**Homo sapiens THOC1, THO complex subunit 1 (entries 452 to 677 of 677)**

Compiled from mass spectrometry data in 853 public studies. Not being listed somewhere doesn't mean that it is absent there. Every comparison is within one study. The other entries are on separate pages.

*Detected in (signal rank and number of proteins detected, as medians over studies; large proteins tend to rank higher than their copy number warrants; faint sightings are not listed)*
- blood outgrowth endothelial cells: #3700 of 8300 (1 study)
- BeWo b30 cells: #2600 of 4000 (1 study)
- lung: #3900 of 8800 (3 studies, 2300 to 4400)
- SK-HEP-1 cells: #2500 of 3600 (1 study)
- PEO1 cells: #3300 of 6300 (1 study)
- iPSC-derived myoblasts: #3100 of 5700 (1 study)
- transplanted colon organoids: #3400 of 6700 (1 study)
- dermal fibroblasts: #3200 of 5800 (6 studies, 2300 to 4800)
- KM12L4a cells: #3100 of 5600 (1 study)
- coronary artery endothelial cells: #2900 of 4800 (1 study)
- kidney organoids: #2600 of 3800 (2 studies, 2300 to 3000)
- skin organoid epidermis: #3600 of 7100 (1 study)
- mammary xenograft tumor (Homo sapiens with Mus musculus): #3800 of 8100 (1 study)
- aortic smooth muscle cells: #3100 of 5300 (1 study)
- H4 cells: #3100 of 5100 (1 study)
- testis: #3200 of 5700 (1 study)
- placenta barrier model: #3600 of 7000 (1 study)
- MRC-5 cells: #3000 of 4700 (2 studies, 2100 to 3800)
- pluripotent stem cell-derived neurons: #2800 of 4100 (1 study)
- N/TERT keratinocytes: #3000 of 4700 (1 study)
- midbrain organoids: #3400 of 6300 (1 study)
- ERα-CALUX cells: #3000 of 4700 (1 study)
- BT40 cells: #3000 of 4600 (1 study)
- HEK293A cells: #2900 of 4400 (1 study)
- SKOV3-IP1 cells: #3500 of 6300 (1 study)
- lung tumor: #3600 of 6600 (2 studies, 2600 to 4600)
- monocyte-derived macrophages: #3400 of 5800 (5 studies, 1800 to 3900)
- HBEC3-KT cells: #3000 of 4600 (1 study)
- Huh7 xenograft tumor (Homo sapiens with Mus musculus): #3000 of 4400 (1 study)
- myotubes: #3100 of 4800 (1 study)
- MRC-5 cells (Homo sapiens with Simian adenovirus Y25 with Severe acute respiratory syndrome coronavirus 2): #3500 of 5900 (1 study)
- blastocyst: #3400 of 5800 (1 study)
- enteroids: #3600 of 6300 (1 study)
- OVSAHO cells: #3200 of 5000 (1 study)
- KURAMOCHI cells: #3300 of 5100 (1 study)
- cortical organoids: #3300 of 4900 (3 studies, 2600 to 3400)
- articular chondrocytes: #4000 of 7200 (1 study)
- SaOS-2 cells: #3900 of 7000 (1 study)
- A549 cells (Homo sapiens with Influenza B virus): #3400 of 5300 (1 study)
- hepatocytes: #3400 of 5200 (2 studies, 3300 to 3500)
- blood neutrophils: #3400 of 5000 (1 study)
- skin: #3400 of 5200 (1 study)
- iPSC-derived retinal pigment epithelium: #4200 of 7600 (1 study)
- NCI-H292 cells: #3700 of 6000 (1 study)
- cultured adipocytes: #3700 of 6000 (1 study)
- IMR-90 cells: #4200 of 7500 (1 study)
- organotypic epidermis: #4000 of 6700 (1 study)
- germinal vesicle oocytes: #3800 of 6000 (1 study)
- colon goblet cells: #4000 of 6800 (1 study)
- iPSC-derived midbrain progenitor cells: #4000 of 6700 (1 study)
- kidney cortex: #3900 of 6200 (1 study)
- microglia: #4200 of 7200 (1 study)
- exocrine pancreas: #4100 of 6700 (1 study)
- intestinal organoid monolayers (Homo sapiens with microbial community): #4000 of 6300 (1 study)
- cardiac organoids: #4100 of 6600 (1 study)
- kidney: #3700 of 5400 (2 studies, 3100 to 4400)
- iPSC-derived midbrain dopaminergic neurons: #4200 of 6800 (2 studies, 4000 to 4400)
- choroid plexus organoids: #4000 of 6300 (1 study)
- LX-2 cells: #4700 of 7300 (2 studies, 4600 to 4800)
- OV81.2 cells: #4800 of 7200 (1 study)
- prefrontal cortex: #5300 of 8500 (1 study)

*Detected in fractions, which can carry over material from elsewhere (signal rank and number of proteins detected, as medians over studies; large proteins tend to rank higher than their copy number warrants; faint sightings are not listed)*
- Jurkat cells, extracellular vesicles: #160 of 3600 (1 study)
- RPE1 cells, chromatin: #320 of 4600 (1 study)
- HEK293 cells, chromatin: #320 of 4500 (1 study)
- HAP1 cells, nucleus: #250 of 2400 (1 study)
- REH cells, nucleus: #200 of 1400 (1 study)
- HEK293 cells, nucleus: #250 of 1200 (1 study)
- HEK293 cells, nucleoplasm: #500 of 4000 (1 study)
- fibroblasts, nucleus: #660 of 6600 (1 study)
- fibroblasts, nucleus (Homo sapiens with Murine respirovirus): #680 of 6600 (1 study)
- Jurkat cells, nucleus: #380 of 1900 (1 study)
- HEK293T cells, extracellular vesicles: #570 of 4200 (1 study)
- HCT116 cells, nucleus: #440 of 2500 (2 studies, 400 to 490)
- coronary artery endothelial cells, nucleus: #300 of 1200 (1 study)
- U2OS cells, chromatin: #560 of 3600 (2 studies, 520 to 610)
- HEK293F cells, nucleus: #690 of 5100 (1 study)
- KBM-7 cells, chromatin: #550 of 3200 (1 study)
- Huh7 cells, nucleus: #650 of 4200 (1 study)
- HEK293 cells, Sarkosyl-soluble fraction: #600 of 3300 (1 study)
- foreskin fibroblasts, nucleus: #710 of 4500 (1 study)
- BEAS-2B cells, nucleus: #810 of 3600 (1 study)
- PC-3 cells, membranes: #1000 of 4600 (1 study)
- SU-DHL-5 cells, chromatin: #930 of 3400 (1 study)
- MDA-MB-231 cells, nucleus: #1400 of 4600 (1 study)
- metastatic melanoma tissue, extracellular vesicles: #1600 of 6000 (1 study)
- SW480 cells, culture medium: #1500 of 5100 (1 study)
- iPSC-derived cardiac fibroblast matrix, decellularized extracellular matrix: #1600 of 5700 (1 study)
- glioblastoma cells, mitochondria-associated membranes: #1900 of 7500 (1 study)
- naive pluripotent stem cells, chromatin: #1600 of 5600 (1 study)
- engineered vascular tissue, ECM-enriched extract (guanidine): #2000 of 7800 (1 study)

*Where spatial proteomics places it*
- nucleus: U2OS cells, NCI-H1568 cells, NCI-H1975 cells, NCI-H727 cells, HEK293 cells, THP-1 cells, iNeurons, CFBE41o- cells

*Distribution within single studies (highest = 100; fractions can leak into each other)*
- UT-7 cells 100, HL-60 cells 94, PLB-985 cells 93, U-937 cells 91, down to MM6 cells 45
- G-361 cells 100, A375 cells 96, RPMI-7951 cells 93, SH-4 cells 69, down to SK-MEL-1 cells 49
- TANOUE cells 100, REH cells 75, ALL-PO cells 70, DND-41 cells 64, down to MHH-CALL-3 cells 10
- Jurkat cells 100, A3 cells 76, DND-41 cells 76, P12-ICHIKAWA cells 75, down to CCRF-SB cells 45
- induced pluripotent stem cells 100, iPSC-derived endothelial cells 33, HUVEC 24
- Jurkat cells 100, SK-N-AS cells 57, HEK293T cells 50, CAL-33 cells 48
- HEK293T cells 100, RPE1 cells 54, HCT116 cells 53, U2OS cells 50
- K562 cells 100, Jurkat cells 75, LPS141 cells 61, A431 cells 54, down to SK-MEL-147 cells 34
- PANC-1 cells 100, MIA PaCa-2 cells 93, AsPC-1 cells 74, HPAC cells 56, down to SW1990 cells 39
- NIH:OVCAR-3 cells 100, CaOV3 cells 95, IGROV1 cells 85, A2780 cells 84, down to SK-OV-3 cells 33
- fractions of neural stem cells: nucleus 100, cytosol 27, whole 21
- K562 cells 100, MOLM-16 cells 55, NOMO-1 cells 45
- fractions of HEK293T cells: microsomes 100, whole 66, REEP5-positive ER membrane vesicles 55

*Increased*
- dBET6-resistant vs parental, in human A1847 ovarian cancer cells: 1.6-fold (n=4)
- TGS1 knockdown vs control shRNA, in human acute myeloid leukaemia cells: 1.7-fold (n=3)
- HIV-1 and SARS-CoV-2 co-infection vs mock, in primary human brain astrocytes cultured from healthy cortical tissue: 1.3-fold (n=3)
- DZNep vs vehicle, SARS-CoV infected, in primary normal human bronchial epithelial cells (NHBE) grown in culture: 1.5-fold (n=6)
- BT-549 triple-negative breast cancer cells vs non-tumorigenic MCF-10A cells, in human BT-549 breast cancer cells vs human MCF-10A breast epithelial cells: 3-fold (n=9)
- BRG1 knockout after 8 months vs early time point, in human HCT116 colorectal cancer cells: 1.9-fold (n=2)
- MRPS27 knockout vs wild type, in human HEK293 cells: 1.5-fold (n=4)
- HCMV infection (48 h) vs mock, in ZAP knockout cells, in human HFF-1 foreskin fibroblasts: 1.6-fold (n=4)
- poliovirus (3 h) vs mock, in polysomes isolated from human Huh7 cells: 2.4-fold (n=3)
- poliovirus (4 h) vs mock, in polysomes isolated from human Huh7 cells: 2.8-fold (n=3)
- iPSC 201B7 vs parental dermal fibroblasts, in human induced pluripotent stem cells 201B7 vs human dermal fibroblasts HDF1388 in culture: 3.2-fold (n=3)
- HSV-1 (MOI 1, 5 days) vs mock infection, in human iPSC-derived (KOLF2.1J) neurons differentiated for 21 days: 1.6-fold (n=3)
- day 7 of differentiation vs day 0 iPSCs, in human Ff-I01 iPSCs differentiated into hepatocyte-like cells in 2D culture: 1.3-fold (n=3)
- day 17 of differentiation vs day 0 iPSCs, in human Ff-I01 iPSCs differentiated into hepatocyte-like cells in 2D culture: 1.7-fold (n=2)
- apical-out suspension culture vs Matrigel culture, both in differentiation medium for 6 days, in human jejunal enteroids derived from adult stem cells: 2-fold (n=4)
- hepatocellular carcinoma tumor vs adjacent non-tumor tissue, in liver tissue from patients with hepatocellular carcinoma: 3.9-fold (n=124)
- hepatocellular carcinoma tumor vs matched adjacent non-tumor tissue, in liver tissue of hepatocellular carcinoma patients: 2.5-fold (n=8)
- rosiglitazone vs DMSO (8 days), in in vitro differentiated human SGBS adipocytes: 1.7-fold (n=3)
- 10 µM TBBPA vs DMSO (8 days), in in vitro differentiated human SGBS adipocytes: 1.7-fold (n=4)
- 10 µM TBBPS vs DMSO (8 days), in in vitro differentiated human SGBS adipocytes: 1.8-fold (n=4)

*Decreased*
- PeS-9 (4 µM, 48 h) vs DMSO vehicle, in human 22Rv1 prostate cancer cells: 2.5-fold (n=3)
- EBV infection (7 days) vs uninfected, in primary B cells isolated from human peripheral blood and cultured: 1.4-fold (n=3)
- EBV infection (14 days) vs uninfected, in primary B cells isolated from human peripheral blood and cultured: 1.4-fold (n=3)
- EBV infection (28 days) vs uninfected, in primary B cells isolated from human peripheral blood and cultured: 1.4-fold (n=3)
- day 120 vs day 0 of differentiation, in human cerebral organoids derived from stem cells: 1.4-fold (n=4)
- cortical organoids (IDMA medium) vs undifferentiated iPSCs, in 10-week cortical organoids differentiated from human induced pluripotent stem cells vs human induced pluripotent stem cells (UCLiOO017-A-1 line): 5-fold (n=3)
- cortical organoids (BrainPhys medium) vs undifferentiated iPSCs, in 10-week cortical organoids differentiated from human induced pluripotent stem cells vs human induced pluripotent stem cells (UCLiOO017-A-1 line): 5-fold (n=3)
- indisulam (24 h) vs DMSO, in human HCT116 cells: 1.5-fold (n=6)
- MG132 vs DMSO in cysteine-free medium, in human HEK293T cells: 1.9-fold (n=4)
- HNF4A DNA-binding domain deletion vs wild type, at day 16, in immature hepatocytes (day 16 of differentiation) derived from human embryonic stem cells: 1.7-fold (n=4)
- testosterone, follistatin and myokine cocktail combined vs untreated, in human embryonic stem cell-derived skeletal muscle myotubes (GENEA016 line) differentiated in culture: 1.9-fold (n=3)
- Ngn2-induced neurons (18 days) vs hiPSCs, in human hiPSC-derived Ngn2-induced neurons vs human hiPSCs: 2.5-fold (n=2)
- day 1 vs day 0 of neuronal differentiation, in H9 human embryonic stem cells differentiating into induced neurons by NGN2 induction: 1.8-fold (n=2)
- day 2 vs day 0 of neuronal differentiation, in H9 human embryonic stem cells differentiating into induced neurons by NGN2 induction: 2-fold (n=2)
- day 4 vs day 0 of neuronal differentiation, in H9 human embryonic stem cells differentiating into induced neurons by NGN2 induction: 1.8-fold (n=2)
- day 6 vs day 0 of neuronal differentiation, in H9 human embryonic stem cells differentiating into induced neurons by NGN2 induction: 1.6-fold (n=2); this study has 3 more such comparisons
- day 7 of neuronal induction vs undifferentiated iPSCs, in human iPSC-derived cells carrying doxycycline-inducible NGN2, cultured feeder-free: 1.9-fold (n=3)
- day 14 of neuronal induction vs undifferentiated iPSCs, in human iPSC-derived cells carrying doxycycline-inducible NGN2, cultured feeder-free: 2.1-fold (n=3)
- pro-fibrotic conditions (no bFGF, higher seeding density) vs control (bFGF), in decellularized extracellular matrix deposited by iPSC-derived cardiac fibroblasts: 1.8-fold (n=3)
- day 60 vs day 5 of maturation, cTnC D65A mutant, in human iPSC-derived cardiomyocytes: 3.1-fold (n=3)
- iPSC-derived endothelial cells (day 21) vs undifferentiated iPSCs, in human iPSC-derived endothelial cells vs human induced pluripotent stem cells: 2.7-fold (n=3)
- day 10 of neuronal differentiation vs undifferentiated iPSCs, in human KOLF2.1J iPSCs differentiated into neurons in culture: 1.8-fold (n=5)
- day 14 of neuronal differentiation vs undifferentiated iPSCs, in human KOLF2.1J iPSCs differentiated into neurons in culture: 2-fold (n=5)
- day 21 of neuronal differentiation vs undifferentiated iPSCs, in human KOLF2.1J iPSCs differentiated into neurons in culture: 2.4-fold (n=5)
- day 28 of neuronal differentiation vs undifferentiated iPSCs, in human KOLF2.1J iPSCs differentiated into neurons in culture: 3.9-fold (n=5)
- heat shock (0 h recovery) vs mock shock, in NP-40-soluble proteins of human K562 cells: 1.4-fold (n=3)
- heat shock (1 h recovery) vs mock shock, in NP-40-soluble proteins of human K562 cells: 1.3-fold (n=3)
- imatinib-resistant ImR vs parental K562, both drug-free, in human K562 chronic myeloid leukemia cells and their imatinib-resistant derivative ImR: 1.4-fold (n=4)
- day 15 of differentiation vs day 0, wild type, in human LUHMES cells differentiated towards neurons in culture: 1.9-fold (n=3)
- palbociclib (7 days) vs DMSO, in serum-containing medium, in human MDA-MB-231 breast cancer cells: 1.6-fold (n=2)
- palbociclib (7 days) vs DMSO, serum-free medium for the last 24 h, in human MDA-MB-231 breast cancer cells: 1.5-fold (n=3)
- IGF1 supplementation vs none, day 9 of differentiation, in primary human myotubes differentiated in culture from skeletal muscle myoblasts in serum-free medium: 3.4-fold (n=4)
- DNMT3L knockout vs wild type, in chromatin-enriched fraction of human H9 naive pluripotent stem cells: 1.5-fold (n=3)
- wheldone (1 µM, 24 h) vs DMSO, in human OV231 ovarian cancer cells: 1.6-fold (n=3)
- day 8 vs day 0 of neuronal induction, 2D culture, in human ReNcell neural stem cells differentiated into neurons: 1.7-fold (n=2)
- day 18 vs day 0 of neuronal induction, 2D culture, in human ReNcell neural stem cells differentiated into neurons: 2.2-fold (n=2)
- day 3 vs day 0 of neuronal induction, 3D culture, in human ReNcell neural stem cells differentiated into neurons: 1.3-fold (n=2)
- day 8 vs day 0 of neuronal induction, 3D culture, in human ReNcell neural stem cells differentiated into neurons: 1.3-fold (n=2)
- palbociclib 6 days vs 2 days, in human RPE1 cells arrested in G1 with palbociclib: 1.5-fold (n=3)
- palbociclib alone (enlarged) vs palbociclib plus Torin1 for 6 days, in human RPE1 cells arrested in G1 with palbociclib: 1.4-fold (n=3)
- 10 µM TBBPA vs DMSO (4 days), in in vitro differentiated human SGBS adipocytes: 2.1-fold (n=4)
- retinoic acid (7 days) vs vehicle, in human SH-SY5Y neuroblastoma cells: 2.3-fold (n=3)

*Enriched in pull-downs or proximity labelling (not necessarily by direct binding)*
- BirA*-TLK2 pull-down vs BirA* alone, in streptavidin pull-downs of biotinylated proteins from human AD-293 cells transiently expressing BirA* fusions, grown with biotin: 2.9-fold (n=9)
- PPAT antibody vs IgG control, in PPAT co-immunoprecipitations from human MTHFD1 K56R cells vs IgG co-immunoprecipitations from human MTHFD1 K56R cells: quantified only in PPAT IP, NUDT5 WT (n=3)
- BirA*Flag-tLT330 pull-down vs BirA*Flag alone, in streptavidin pull-downs from human HEK293 cells: 3.9-fold (n=3)
- tLT330-BirA*Flag pull-down vs BirA*Flag alone, in streptavidin pull-downs from human HEK293 cells: 4.1-fold (n=3)
- anti-CCT3 IP vs mock IgG IP, nuclear fraction, in pull-downs from the nuclear fraction of DSP-crosslinked human HEK293-F cells: quantified only in nucleus CCT3 (n=4)
- BmTyr with Cu labeling vs untransfected, in human HEK293T cells, nucleus proximity-labeling samples: quantified only in BmTyr Cu (n=3)
- PSMA4-BirA* pull-down vs BirA* alone, in streptavidin pull-downs from human HEK293T (Flp-In T-REx 293) cells with tetracycline-induced expression of the biotin ligase BirA*, grown with biotin: 3-fold (n=4)
- G4PID pull-down vs miniTurbo alone, in streptavidin pull-downs from human HEK293T cells expressing miniTurbo: 6.1-fold (n=3)
- Flag-YTHDC1 pull-down vs empty vector pull-down, in anti-FLAG pull-downs from human HEK293T cells: 11-fold (n=3)
- NS1 T585E-GFP pull-down vs GFP alone, in anti-GFP pull-downs from human Hep3B hepatocellular carcinoma cells: 120-fold (n=4)
- anti-DCAF1 pull-down vs IgG pull-down, VPR08 (150)-treated cells, in immunoprecipitates from human JJN3 myeloma cells: 2.8-fold (n=3)
- anti-DCAF1 pull-down vs IgG pull-down, VPR08 (300)-treated cells, in immunoprecipitates from human JJN3 myeloma cells: 3.2-fold (n=3)
- CDK11 pull-down vs rabbit IgG, DMSO-treated cells, in pull-downs from nuclear and chromatin lysates of human THP-1 cells: quantified only in CDK11 DMSO (n=3)
- CDK11 pull-down vs rabbit IgG, OTS964-treated cells, in pull-downs from nuclear and chromatin lysates of human THP-1 cells: quantified only in CDK11 OTS964 (n=3)
- NS5 BioID vs negative control, in BioID proximity-labelled proteins from human T-REx HEK293 cells: 4.4-fold (n=4)
- HA-RPB3 pull-down vs untagged control pull-down, in anti-HA pull-downs of the chromatin fraction from human U2OS SPT6-AID cells: quantified only in HA-RPB3 control (n=3)
- YFP-PML pull-down vs wild-type control pull-down, both untreated, in anti-GFP nanobody pull-downs from nuclear extracts of human U2OS cells: 2.4-fold (n=4)
- TurboID-RPA2 with blue light vs TurboID-mCherry-Cry2 with blue light, in streptavidin pull-downs of biotinylated proteins from human U-2 OS cells expressing TurboID-RPA2-mCherry-Cry2 vs streptavidin pull-downs of biotinylated proteins from human U-2 OS cells expressing TurboID-mCherry-Cry2: 2.1-fold (n=6, technical repeats)
- TurboID-RPA2 dark vs TurboID-mCherry-Cry2 control, in streptavidin pull-downs of biotinylated proteins from human U-2 OS cells expressing TurboID-RPA2-mCherry-Cry2 vs streptavidin pull-downs of biotinylated proteins from human U-2 OS cells expressing TurboID-mCherry-Cry2: 2.2-fold (n=6, technical repeats)
- anti-SUMO2/3 IP vs control IgG IP, in SENP3 knockout cells, in immunoprecipitates from human U2OS cells: quantified only in KO SUMO2/3 IP (n=3)
- TurboID-TAp53β pull-down vs TurboID alone, in streptavidin pull-downs from human U2OS Flp-In T-REx cells expressing TurboID fusions, induced with tetracycline for 24 h: 3.1-fold (n=3)
- TurboID-Δ133p53α pull-down vs TurboID alone, in streptavidin pull-downs from human U2OS Flp-In T-REx cells expressing TurboID fusions, induced with tetracycline for 24 h: 2.3-fold (n=3)
- TurboID-Δ133p53β pull-down vs TurboID alone, in streptavidin pull-downs from human U2OS Flp-In T-REx cells expressing TurboID fusions, induced with tetracycline for 24 h: 2.1-fold (n=3)
- MCL1 pull-down vs control IgG, in control siRNA cells, in immunoprecipitates from human U2OS cells: 8.3-fold (n=3)
- MCL1 pull-down vs control IgG, in HUWE1 siRNA cells, in immunoprecipitates from human U2OS cells: quantified only in MCL1 IP, HUWE1 knockdown (n=3)
- SUMO2/3 pull-down vs IgG control pull-down, vehicle-treated, in RIME chromatin pull-downs from human VCaP cells: 20-fold (n=3)

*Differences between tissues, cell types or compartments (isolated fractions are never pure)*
- blood outgrowth endothelial cells vs umbilical vein endothelial cells, both untreated, in Homo sapiens: 1.7-fold lower (n=3)
- nucleus vs cytosol, resting cells, in Homo sapiens CD4+ T cells: 10-fold higher (n=3)
- isolated cerebral vessels vs bulk cortical tissue, in cortical brain tissue of healthy adult humans: 9.8-fold higher (n=4)
- nucleus vs cytoplasm in mock-infected cells, in Homo sapiens cultured cells: 160-fold higher (n=4)
- supermeres vs extracellular vesicle pellet, 2D culture, in conditioned medium of human DiFi colorectal cancer cells: quantified only in EV pellet 2D (n=3)
- fibroblasts vs iPSCs, in Homo sapiens: 1.4-fold lower (n=3)
- foreskin fibroblasts vs H9 embryonic stem cells, in Homo sapiens: 1.4-fold lower (n=3)
- foreskin fibroblasts vs HS980 embryonic stem cells, in Homo sapiens: 1.6-fold lower (n=3)
- nuclear vs cytoplasmic fraction, mock-infected, in Homo sapiens foreskin fibroblasts: quantified only in Nucleus mock (n=3)
- HCT116 vs HCT15 cells, both with BSA vehicle, in Homo sapiens: 1.9-fold lower (n=6)
- nuclear fraction vs cytoplasmic fraction, in Homo sapiens HEK293F cells: 12-fold higher (n=4)
- microsomes vs cell lysate, in human HEK293T cells expressing cleavable epitope-tagged REEP5: 1.5-fold higher (n=3)
- HUVECs vs iPSCs, in Homo sapiens: 3.5-fold lower (n=3)
- neurites vs somata, wild-type ZNF804A, in Homo sapiens iPSC-derived cortical neurons: 2.4-fold lower (n=5)
- KURAMOCHI vs NIHOVCAR3 cells, in Homo sapiens: 1.8-fold lower (n=6)
- KURAMOCHI vs CAOV3 cells, in Homo sapiens: 1.8-fold lower (n=6)
- CD44-negative GLAST-negative oligodendrocyte-like cells vs CD44-positive GLAST-positive astrocyte-like cells, in sorted cells of the IDH1-mutant astrocytoma-derived line LGG275 after growth factor withdrawal: 1.6-fold higher (n=3)
- liver sinusoidal endothelial cells vs hepatocytes, in Homo sapiens: 2-fold higher (n=3)
- nucleus vs whole cell input, in human neural stem cells: 4.4-fold higher (n=4)
- nucleus vs cytosol, in human neural stem cells: 3.7-fold higher (n=4)

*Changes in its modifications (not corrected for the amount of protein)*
- S2 phosphorylation (Q96FV9): 10% serum (10 min) vs untreated, in human BT-474 cells: 1.5-fold lower (n=4)
- S2 phosphorylation (Q96FV9): 10% serum (10 min) vs untreated, in human cardiac myocytes (HCM) in culture: 1.8-fold lower (n=4)
- S2 phosphorylation (Q96FV9): cisplatin for 24 h vs untreated, V5 control cells, in human OVCAR5 ovarian cancer cells: 2.3-fold lower (n=4)
- S2 phosphorylation (Q96FV9): cisplatin for 24 h vs untreated, V5-CT45 cells, in human OVCAR5 ovarian cancer cells: 2.2-fold lower (n=4)
- S2 phosphorylation (A0A087WWS1): DYRK1A(WT)-SFB overexpression vs parental, in human RPE-1 retinal pigment epithelial cells: 2.3-fold higher (n=4)
- S2 phosphorylation (A0A087WWS1): kinase-dead DYRK1A(K188R)-SFB vs wild-type DYRK1A-SFB overexpression, in human RPE-1 retinal pigment epithelial cells: 2.4-fold lower (n=4)
- S560 phosphorylation (Q96FV9): CT45 siRNA vs control siRNA, carboplatin, in human 59M ovarian cancer cells: 2.3-fold lower (n=4)
- S560 phosphorylation (Q96FV9): activation for 6 h vs unstimulated, in human Jurkat T cells: 2.2-fold lower (n=3)
- S560 phosphorylation (A0A087WWS1): 4 days vs 0 min of differentiation, in human pluripotent stem cells differentiating into cerebral organoids: 1.5-fold higher (n=4)
- S560 phosphorylation (A0A087WWS1): 8 days vs 0 min of differentiation, in human pluripotent stem cells differentiating into cerebral organoids: 1.5-fold higher (n=4)
- T4 phosphorylation (Q96FV9): DYRK1B-SFB overexpression (doxycycline, 36 h) vs DYRK1B control line, in human RPE1 epithelial cells: 1.6-fold higher (n=2)
- T4 phosphorylation (A0A087WWS1): DYRK1A(WT)-SFB overexpression vs parental, in human RPE-1 retinal pigment epithelial cells: 15-fold higher (n=4)
- T4 phosphorylation (A0A087WWS1): kinase-dead DYRK1A(K188R)-SFB vs wild-type DYRK1A-SFB overexpression, in human RPE-1 retinal pigment epithelial cells: 16-fold lower (n=4)
- T417 and/or T428 phosphorylation (Q96FV9): okadaic acid vs untreated, in human retinal pigment epithelial cells: 9.8-fold higher (n=3)